# Macroh2a2 Core histone macro-H2A.2, Mus musculus

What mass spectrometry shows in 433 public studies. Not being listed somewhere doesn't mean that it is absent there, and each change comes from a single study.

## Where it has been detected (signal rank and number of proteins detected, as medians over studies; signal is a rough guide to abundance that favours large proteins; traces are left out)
  cortical thymic epithelial cells: rank 100 of 2900 (1 study)
  spinal cord stem cell cultures: rank 140 of 4900 (1 study)
  cortical cultures (Mus musculus with Human alphaherpesvirus 1): rank 160 of 4100 (1 study)
  inhibitory forebrain neurons: rank 160 of 3800 (1 study)
  neural retina: rank 240 of 6200 (2 studies, 210 to 280)
  glomeruli: rank 310 of 9700 (1 study)
  mesangial cells: rank 190 of 3500 (1 study)
  primary neurons: rank 240 of 5000 (2 studies, 150 to 340)
  cortical cultures: rank 220 of 4200 (1 study)
  glomerular endothelial cells: rank 220 of 4000 (1 study)
  cortical neurons (Mus musculus with West Nile virus): rank 260 of 4800 (1 study)
  cortical neurons: rank 290 of 4900 (9 studies, middle half 230 to 360)
  mixed forebrain culture: rank 250 of 3300 (1 study)
  lung endothelial cells: rank 140 of 900 (1 study)
  forebrain excitatory neurons: rank 340 of 4700 (1 study)
  somites: rank 440 of 7500 (1 study)
  thoracic aorta: rank 470 of 7900 (1 study)
  kidney glomerulus: rank 520 of 8800 (1 study)
  alveolar type 2 cells: rank 340 of 3700 (1 study)
  anterior presomitic mesoderm: rank 480 of 7500 (1 study)
  tail tendon: rank 280 of 2300 (1 study)
  cerebral microvessels: rank 290 of 2300 (1 study)
  retinal progenitor cells: rank 440 of 4700 (1 study)
  posterior presomitic mesoderm: rank 550 of 7400 (1 study)
  ovary: rank 550 of 6900 (2 studies, 430 to 680)
  retina: rank 380 of 3000 (15 studies, middle half 280 to 620)
  head: rank 540 of 5800 (1 study)
  lung neutrophils: rank 450 of 3800 (1 study)
  brain endothelial cells: rank 420 of 3100 (3 studies, 210 to 3600)
  hippocampal neurons: rank 690 of 8000 (1 study)
  heart endothelial cells: rank 230 of 820 (1 study)
  cerebellum: rank 570 of 4500 (10 studies, middle half 470 to 720)
  Th17 cells: rank 480 of 3100 (1 study)
  visceral adipose tissue: rank 810 of 8700 (1 study)
  glomerulus: rank 590 of 4200 (5 studies, 170 to 800)
  spermatogonia: rank 720 of 5900 (2 studies, 540 to 900)
  intestinal crypts: rank 570 of 3800 (2 studies, 220 to 930)
  ear dermis: rank 420 of 2000 (1 study)
  subcutaneous adipose tissue: rank 900 of 8700 (1 study)
  pancreatic islets: rank 740 of 5700 (6 studies, 480 to 2800)
  intestinal smooth muscle: rank 320 of 960 (1 study)
  mammary xenograft tumor (Homo sapiens with Mus musculus): rank 950 of 8100 (1 study)
  neocortex: rank 770 of 5100 (1 study)
  embryo head: rank 950 of 7400 (1 study)
  back skin dermis: rank 480 of 1900 (1 study)
  brainstem: rank 800 of 5000 (2 studies, 540 to 1100)
  cortical projection neurons: rank 430 of 1400 (1 study)
  dorsal root ganglion: rank 1100 of 8800 (2 studies, 390 to 1900)
  skeletal muscle endothelial cells: rank 350 of 810 (1 study)
  muscle stem cells: rank 950 of 5900 (2 studies, 450 to 1400)
  mIMCD-3 cells: rank 900 of 5100 (2 studies, 860 to 940)
  cortico-hippocampal neurons: rank 800 of 4000 (1 study)
  right ventricle: rank 880 of 4800 (2 studies, 640 to 1100)
  neural progenitor cells: rank 810 of 4000 (2 studies, 660 to 960)
  cortical astrocytes: rank 1100 of 6500 (1 study)
  neural stem cells: rank 820 of 3700 (2 studies, 800 to 850)
  periodontal ligament: rank 310 of 500 (1 study)
  large intestine: rank 1200 of 7300 (1 study)
  lung: rank 1100 of 5700 (15 studies, middle half 720 to 1600)
  stomach: rank 1300 of 7700 (3 studies, 1000 to 1800)
  lung fibroblasts: rank 1200 of 7100 (1 study)
  cortical GFP-negative cells: rank 930 of 3900 (2 studies, 900 to 960)
  embryo: rank 1100 of 5700 (1 study)
  intestinal dendritic cells: rank 360 of 580 (1 study)
  MEF cells: rank 1100 of 5100 (1 study)
  olfactory bulb: rank 960 of 3600 (3 studies, 630 to 1100)
  trachea: rank 570 of 1300 (1 study)
  intestinal villus: rank 510 of 1000 (1 study)
  lung tumor: rank 1200 of 5000 (2 studies, 540 to 1800)
  Purkinje cells: rank 850 of 2600 (1 study)
  fibroblasts: rank 1300 of 6400 (2 studies, 980 to 1700)
  pancreatic epithelial cells: rank 1200 of 5400 (1 study)
  dentate gyrus granule cell layer: rank 1000 of 3700 (1 study)
  skin: rank 1300 of 5400 (2 studies, 750 to 1800)
  calvarial osteoblasts: rank 1200 of 4800 (1 study)
  brain: rank 1300 of 5600 (34 studies, middle half 860 to 1700)
  cardiac outflow tract: rank 1400 of 6200 (1 study)
  jejunum: rank 1300 of 5400 (3 studies, 1100 to 1600)
  GT1-7 cells: rank 1100 of 4200 (1 study)
  forepaw: rank 1000 of 3500 (1 study)
  forebrain: rank 1500 of 7600 (1 study)
  suprachiasmatic nucleus: rank 690 of 1500 (1 study)
  prefrontal cortex: rank 1300 of 5600 (4 studies, 940 to 2200)
  circle of Willis: rank 1100 of 4000 (1 study)
  skeletal muscle: rank 1500 of 6500 (3 studies, 1300 to 2400)
  hypothalamus: rank 1400 of 6000 (5 studies, 1100 to 1600)
  cochlea: rank 690 of 1500 (1 study)
  left ventricle: rank 1300 of 4800 (3 studies, 750 to 1400)
  colon (Mus musculus with Citrobacter rodentium): rank 1300 of 4700 (1 study)
  colon: rank 1700 of 8200 (4 studies, 410 to 1800)
  spinal cord: rank 1100 of 3400 (4 studies, 900 to 2200)
  cone photoreceptors: rank 640 of 1100 (1 study)
  cerebral cortex: rank 1300 of 4500 (15 studies, middle half 870 to 1900)
  CGR8 cells: rank 1600 of 6000 (1 study)
  middle cerebral artery: rank 670 of 1100 (1 study)
  thalamus: rank 1900 of 8800 (1 study)
  embryonic fibroblasts: rank 1400 of 4800 (20 studies, middle half 1100 to 1800)
  rod photoreceptors: rank 680 of 1100 (1 study)
  subcutaneous white adipose tissue: rank 1700 of 6100 (1 study)
  striatum: rank 1600 of 5200 (8 studies, middle half 1400 to 1800)
  intestinal crypt (Paneth cell-enriched): rank 690 of 1000 (1 study)
  primary myoblasts: rank 1500 of 5000 (2 studies, 1400 to 1700)
  kidney: rank 1700 of 5800 (20 studies, middle half 1300 to 1900)
  frontal cortex: rank 1600 of 5400 (2 studies, 1500 to 1700)
  tendon: rank 1200 of 3000 (2 studies, 690 to 1700)
  nucleus pulposus: rank 1500 of 4300 (1 study)
  superior mesenteric artery: rank 1100 of 2400 (1 study)
  nucleus accumbens: rank 940 of 1700 (2 studies, 880 to 1000)
  cecal submucosal edema: rank 1000 of 2100 (1 study)
  ileum: rank 1800 of 6100 (1 study)
  gonadal adipose tissue: rank 1900 of 6400 (1 study)
  cardiomyocytes: rank 1800 of 5800 (2 studies, 1400 to 2200)
  hippocampal CA pyramidal cell layer: rank 1400 of 3800 (1 study)
  pancreas: rank 2100 of 7400 (2 studies, 2000 to 2100)
  pluripotent stem cells: rank 2000 of 7000 (1 study)
  embryonic stem cells: rank 1800 of 5200 (15 studies, middle half 1500 to 2500)
  aorta: rank 1600 of 4400 (3 studies, 640 to 1800)
  heart: rank 1700 of 4500 (16 studies, middle half 1500 to 2000)
  neuroblastoma tumor: rank 2300 of 8200 (2 studies, 830 to 3700)
  gastruloids: rank 1800 of 5000 (1 study)
  hippocampus: rank 1800 of 4800 (27 studies, middle half 1500 to 2300)
  thymus: rank 2300 of 7900 (2 studies, 2100 to 2500)
  intestine: rank 2300 of 7600 (3 studies, 910 to 2800)
  proximal colon: rank 2000 of 5900 (1 study)
  back skin: rank 1600 of 3600 (1 study)
  lymph node fibroblastic reticular cells: rank 1400 of 2800 (1 study)
  NIH-3T3 cells: rank 2000 of 5300 (6 studies, 650 to 4000)
  small intestine: rank 2100 of 6000 (2 studies, 820 to 3500)
  cecum: rank 1800 of 4200 (1 study)
  sciatic nerve: rank 2300 of 6400 (5 studies, 1300 to 3000)
  abscess interface (Mus musculus with Staphylococcus aureus): rank 1300 of 2200 (1 study)
  T-cell blasts: rank 1800 of 4100 (1 study)
  kidney tubules: rank 2300 of 6100 (2 studies, 1300 to 3200)
  tenocytes: rank 2300 of 6200 (1 study)
  distal colon: rank 2300 of 6000 (1 study)
  femur: rank 1800 of 3700 (2 studies, 20 to 3600)
  spinal cord neural stem cells: rank 2200 of 5400 (1 study)
  MIN6 cells: rank 2300 of 5600 (2 studies, 1200 to 3300)
  round spermatids: rank 2500 of 7000 (1 study)
  microglia: rank 2600 of 7400 (3 studies, 2300 to 3500)
  right atrium: rank 2300 of 5500 (2 studies, 1100 to 3500)
  diaphragm: rank 2500 of 6100 (1 study)
  brown adipose tissue: rank 2300 of 5400 (4 studies, 990 to 3300)
  spleen: rank 2900 of 8100 (7 studies, 1400 to 4400)
  LLC cells: rank 2400 of 5500 (1 study)
  aortic root: rank 1600 of 2400 (1 study)
  cortex: rank 2100 of 4200 (1 study)
  paw skin: rank 2800 of 6900 (2 studies, 1900 to 3600)
  liver sinusoidal endothelial cells: rank 2700 of 6500 (1 study)
  epididymal white adipose tissue: rank 2300 of 4800 (3 studies, 1600 to 3700)
  AML cells: rank 2500 of 5600 (1 study)
  soleus muscle: rank 2400 of 4800 (3 studies, 2400 to 3200)
  C2C12 myotubes: rank 2600 of 5400 (2 studies, 1900 to 3300)
  tibialis anterior muscle: rank 1900 of 3000 (1 study)
  BV-2 cells: rank 2800 of 6100 (2 studies, 2700 to 2800)
  podocytes: rank 2700 of 5500 (2 studies, 170 to 5100)
  forearm bone: rank 2900 of 6400 (1 study)
  adipose tissue: rank 3000 of 6500 (1 study)
  ventral tegmental area: rank 2200 of 3200 (1 study)
  liver: rank 2900 of 5700 (36 studies, middle half 2200 to 3200)
  skin fibroblasts: rank 2900 of 5400 (1 study)
  spinal cord macrophages: rank 3600 of 8400 (1 study)
  muscle: rank 2300 of 3500 (1 study)
  hepatocytes: rank 3400 of 7100 (2 studies, 3000 to 3700)
  calvaria: rank 2800 of 4600 (1 study)
  pericytes: rank 2900 of 5000 (1 study)
  NCU10K cells: rank 2500 of 3600 (1 study)
  testis: rank 3700 of 7800 (4 studies, 720 to 5100)
  quadriceps muscle: rank 2700 of 4000 (1 study)
  liver-recruited macrophages: rank 2900 of 4600 (1 study)
  bEnd.3 cells: rank 3300 of 5600 (1 study)
  astrocytes: rank 3700 of 6800 (2 studies, 2200 to 5200)
  peritoneal exudate cells: rank 3200 of 4700 (1 study)
  pelvis: rank 3700 of 6100 (1 study)
  colon epithelium (Mus musculus with Citrobacter rodentium): rank 3900 of 6300 (1 study)
  colon epithelial cells: rank 4200 of 7300 (2 studies, 4100 to 4300)
  bone marrow inflammatory monocytes: rank 4000 of 6700 (1 study)
  C2C12 cells: rank 4300 of 7200 (1 study)
  cultured microglia: rank 4500 of 7000 (1 study)
  cytotoxic T cells: rank 4500 of 6800 (2 studies, 4400 to 4600)
  gonadal white adipocytes: rank 4800 of 7600 (1 study)
  spermatocytes: rank 4800 of 7000 (1 study)
  blood progenitor cells: rank 5300 of 8300 (1 study)

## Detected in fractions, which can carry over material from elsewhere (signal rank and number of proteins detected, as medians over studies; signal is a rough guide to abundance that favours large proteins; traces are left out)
  brain, pericentric heterochromatin: rank 50 of 2800 (1 study)
  forebrain excitatory neurons, nucleus: rank 70 of 2100 (1 study)
  early differentiated embryonic stem cells, chromatin: rank 99 of 4200 (1 study)
  embryonic fibroblasts, chromatin gradient fraction 4: rank 74 of 1900 (1 study)
  tail tendon, high salt/SDS extract: rank 120 of 1100 (1 study)
  embryonic fibroblasts, chromatin gradient fraction 3: rank 140 of 990 (1 study)
  brain microvessels, microvascular fragments: rank 440 of 9100 (1 study)
  cerebral cortex, synaptoneurosomes: rank 460 of 8600 (1 study)
  pluripotent stem cells, chromatin: rank 370 of 5600 (1 study)
  retina, membranes: rank 160 of 1100 (1 study)
  brain, nucleus: rank 300 of 3100 (1 study)
  embryonic stem cells, mitotic chromosomes: rank 330 of 3100 (1 study)
  pancreas, soluble fraction: rank 390 of 4000 (1 study)
  embryonic fibroblasts, chromatin gradient fraction 2: rank 280 of 1900 (1 study)
  embryonic stem cells, chromatin: rank 390 of 3200 (5 studies, 270 to 420)
  retina outer nuclear layer, outer nuclear layer: rank 400 of 3200 (1 study)
  tail tendon, soluble fraction: rank 370 of 2600 (1 study)
  cortical neuron soma, soma: rank 600 of 5800 (1 study)
  epiblast stem cells, chromatin: rank 520 of 4000 (1 study)
  dental epithelium, nucleus: rank 420 of 2000 (1 study)
  cerebral cortex, synaptic fraction: rank 410 of 1700 (1 study)
  heart, decellularized extracellular matrix: rank 540 of 2600 (1 study)
  embryonic stem cells, nucleus: rank 770 of 4900 (2 studies, 340 to 1200)
  lung, nuclear extract: rank 1000 of 7400 (1 study)
  brain, synaptoneurosomes: rank 840 of 4300 (1 study)
  cerebellum, synaptic membranes: rank 720 of 3000 (1 study)
  lung, insoluble fraction: rank 580 of 2000 (1 study)
  SCLC cells, extracellular vesicles: rank 640 of 2300 (1 study)
  cortical cultures, culture medium (Mus musculus with Human alphaherpesvirus 1): rank 680 of 2600 (1 study)
  kidney, nuclear extract: rank 1500 of 7200 (1 study)

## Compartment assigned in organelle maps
  nucleus, including nuclear pore complex: cortical neurons
  nuclear pore complex/nuclear: primary neurons
  nuclear chromatin: E14TG2a cells
  chromatin: E14TG2a cells

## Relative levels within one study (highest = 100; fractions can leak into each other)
  kidney 100, brain 86, liver 55
  microglia 100, cultured microglia 13, BV-2 cells 2
  cerebellum 100, cerebral cortex 59, hippocampus 34
  brain 100, kidney 58, liver 28
  lung 100, brain 65, small intestine 61, large intestine 54, down to liver 20
  sciatic nerve 100, dorsal root ganglion 75, dorsal spinal cord 61, paw skin 25
  fractions of neural stem cells: nucleus 100, cytosol 2, whole 1
  cerebellum 100, olfactory bulb 74, tectum 34, frontal cortex 32, down to hippocampus 27
  fractions of 4T1 cells: small extracellular vesicles 100, blebbisomes 33, 2800 g pellet 13, large extracellular vesicles 12

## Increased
  secreted proteins in concentrated culture supernatant of mouse 9091 pancreatic cancer cells | trametinib plus nintedanib (7 days) vs untreated | quantified only in 9091 day 7 (n=3)
  adipocyte-derived extracellular vesicles from epididymal white adipose tissue of male C57BL/6J mice, isolated by ultracentrifugation | obese vs lean mice, ultracentrifugation-isolated AdEVs | 3.4× (n=4)
  primary B cells from mouse lymph nodes | MYCi361 vs untreated, both activated | 1.8× (n=3)
  CD19+ B cells sorted from lymph nodes of adult C57BL/6 mice | LPS and IL-4 (24 h) vs naive | 3.5× (n=3)
  B cells purified from lymph nodes of adult C57BL/6 mice | anti-CD40 + IL-4 (40 h) vs naive | quantified only in CD40 + IL-4 (n=3)
  B cells purified from lymph nodes of adult C57BL/6 mice | anti-IgM + anti-CD40 + IL-4 (40 h) vs naive | quantified only in IgM + CD40 + IL-4 (n=3)
  B cells purified from lymph nodes of adult C57BL/6 mice | anti-IgM + IL-4 (40 h) vs naive | quantified only in IgM + IL-4 (n=3)
  cerebral cortex of 10-day-old mice | Pex2 knockout vs control | 1.5× (n=5)
  decellularized extracellular matrix of colon from mice | DSS colitis day 80 vs healthy | 1.9× (n=5)
  distal colon of mice | treated vs untreated | 1.6× (n=8)
  female 1.8 XX mouse embryonic stem cells | XO vs XX wild type | 1.7× (n=6)
  chromatin purified by SPACE from 46C mouse embryonic stem cells | 2i + LIF medium vs serum + LIF medium | 2.5× (n=2)
  mouse embryonic stem cell-derived gastruloids | 120 h vs 0 h | 3.8× (n=3)
  mouse embryonic stem cell-derived gastruloids | 96 h vs 0 h | 5.4× (n=3)
  kidney of adult mice | unilateral ureteral obstruction vs sham operation | 3.6× (n=5)
  whole lenses of postnatal day 30 C57BL/6J mice vs whole lenses of postnatal day 1 C57BL/6J mice | postnatal day 30 vs postnatal day 1, wild type | 1.9× (n=3)
  sorted male germ cells from mouse testis | zygotene vs leptotene spermatocytes | 2.4× (n=3)
  striatum of mice | R6/2 vs non-carrier, both with astrocyte-targeted ZFP | 2.3× (n=3)
  testis of 11-month-old male mice | human aromatase overexpression (AROM+) vs wild type | quantified only in AROM+ (n=3)
  testes of adult mice | Mov10l1 conditional knockout vs littermate control | 2.6× (n=5)

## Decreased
  aorta of Ldlr-deficient mice | high-fat diet vs regular chow diet, 6 months | 2.8× (n=4)
  brain of C57BL/6J mice | 4 weeks vs 1 week of age | 2× (n=9)
  EpCAM+ colonic epithelial cells sorted from distal colon of C57BL/6 mice | wild-type C. rodentium-attached cells (6 dpi) vs uninfected | 1.4× (n=3)
  mouse embryonic stem cells (E14TG2a) differentiated towards epiblast-like cells | 24 h of epiblast-like cell induction vs untreated | 2.5× (n=4)
  mouse embryonic stem cells (E14TG2a) differentiated towards epiblast-like cells | 48 h of epiblast-like cell induction vs untreated | 4.5× (n=4)
  mouse embryonic stem cells (E14TG2a) differentiated towards epiblast-like cells | 72 h of epiblast-like cell induction vs untreated | 2.8× (n=4)
  epiblast-like cells differentiated for 48 h from mouse J1 embryonic stem cells vs naive mouse J1 embryonic stem cells cultured in 2i/LIF | epiblast-like cells (48 h differentiation) vs naive embryonic stem cells, both wild type | 2.6× (n=3)
  mouse embryonic stem cell-derived gastruloids | 48 h vs 0 h | 4.7× (n=3)
  heart of young mice | cardiac-specific Cox10 knockout vs wild type | 1.4× (n=5)
  kidney of C57BL/6J mice | 4 weeks vs 1 week of age | 2.3× (n=10)
  whole lenses of postnatal day 1 C57BL/6J mice vs whole lenses of embryonic day 15.5 C57BL/6J mice | postnatal day 1 vs embryonic day 15.5, wild type | 1.9× (n=3)
  lung tissue of mice | bleomycin vs saline, in Vcan heterozygous mice | 1.5× (n=3)
  pancreatic islets of female mice | beta-cell Vps41 knockout vs floxed control | 1.6× (n=3)
  islets of Langerhans from young adult mice | beta-cell Atg7 knockout vs littermate control | 1.4× (n=3)
  visceral white adipose tissue of adult male C57BL/6 mice | high-fat diet vs control diet | quantified only in control diet (n=6)

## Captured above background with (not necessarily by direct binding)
  BioID streptavidin pull-downs from cultured mouse cortical neurons | MECP2 BioID pull-down vs luciferase BioID control | 2.9× (n=3)
  streptavidin pull-downs of BirA*-fusion proximity labeling in mouse embryonic fibroblasts (MEFs) | BirA*-Roquin-1 pull-down vs BirA* alone | 8.5× (n=4)
  streptavidin pull-downs of EdU-labelled DNA-bound proteins from murine polyomavirus-infected C57 mouse embryonic fibroblasts | EdU pulse vs DMSO control, harvested immediately | 3.5× (n=5)
  streptavidin pull-downs of EdU-labelled DNA-bound proteins from murine polyomavirus-infected C57 mouse embryonic fibroblasts | EdU pulse-chase (2 h) vs DMSO control with 2 h chase | 4.9× (n=5)
  mitotic lysate pellet of metaphase-arrested mouse E14Tg2a embryonic stem cells | flow-sorted mitotic chromosomes vs mitotic lysate pellet | 8.1× (n=3)

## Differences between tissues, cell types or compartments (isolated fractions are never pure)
  Mus musculus brain | pericentric heterochromatin vs whole nuclei, brain | 33× higher (n=3)
  Mus musculus synaptic membranes | cerebellum vs hippocampus, males | 3.3× higher (n=4)
  Mus musculus | cerebellum vs frontal cortex | 3.1× higher (n=8)
  Mus musculus | GFP-positive interneurons vs GFP-negative cells, both from sham mice | 2.9× higher (n=6)
  Mus musculus | GFP-positive interneurons vs GFP-negative cells, both sham | 2.3× higher (n=6)
  Mus musculus nucleus | oligodendrocyte nuclei vs neuronal nuclei | 3× higher (n=4)
  FACS-sorted cells from mouse embryonic stem cell-derived gastruloids | BFP-positive vs reporter-negative cells | 2.9× lower (n=3)
  Mus musculus | hippocampus vs cerebral cortex | 1.7× lower (n=16)
  Mus musculus | kidney vs brain | 1.7× lower (n=2)
  Mus musculus nuclear extract | kidney vs liver, ZT4 | 2.4× higher (n=3)
  Mus musculus nuclear extract | kidney vs liver, ZT7 | 3.2× higher (n=3)
  Mus musculus nuclear extract | kidney vs liver, ZT10 | 5.2× higher (n=3)
  Mus musculus | liver vs brain | 1.5× lower (n=2)
  Mus musculus | liver vs brain | 3.6× lower (n=2)
  Mus musculus nuclear extract | lung vs liver, ZT7 | 3.4× higher (n=3)
  Mus musculus nuclear extract | lung vs liver, ZT10 | 13× higher (n=3)
  mouse neural stem cells | nucleus vs whole cell input | 110× higher (n=4)
  mouse neural stem cells | nucleus vs cytosol | 57× higher (n=4)
  Mus musculus | outer nuclear layer vs photoreceptor segments, in control mice | 6.7× higher (n=6)
  Mus musculus | epithelial cell-enriched fraction vs whole jejunum tissue | 5.2× lower (n=9)
  Mus musculus T-cell blasts | TIS vs parental cell lysate | quantified only in CD4 T cells (n=3)
  Mus musculus T-cell blasts | CD8+ vs CD4+ T-cell blast lysate | 1.9× lower (n=3)
  soleus muscle of mice, dissected into parts | tendon vs central muscle | 4.4× higher (n=4)
  soleus muscle of mice, dissected into parts | tendon vs muscle-tendon junction | 2× higher (n=4)

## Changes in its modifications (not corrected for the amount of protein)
  S129 phosphorylation (Q8CCK0): ULK1/ULK2 double knockout mouse embryonic fibroblasts | HBSS starvation (1 h) vs fed DMEM, in ULK1-re-expressing cells | 1.5× lower (n=5)
  S173 phosphorylation (Q8CCK0): ULK1/ULK2 double knockout mouse embryonic fibroblasts | HBSS starvation (1 h) vs fed DMEM, in ULK1-re-expressing cells | 2.4× lower (n=5)